# Caenorhabditis elegans CELE_D1086.17, TransThyretin-Related family domain

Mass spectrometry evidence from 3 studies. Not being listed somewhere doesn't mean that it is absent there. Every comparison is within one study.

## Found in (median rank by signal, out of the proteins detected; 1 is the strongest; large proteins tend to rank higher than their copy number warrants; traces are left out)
adult worm; #1300 of 1900 (1 study)
whole animal; #2700 of 4300 (1 study)

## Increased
GCN1 mutant vs wild type, young [polysome fraction of Caenorhabditis elegans]: quantified only in GCN1 young (n=3)

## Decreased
day 6 vs day 0, wild type [insoluble protein aggregates from Caenorhabditis elegans]: quantified only in wt D0 (n=3)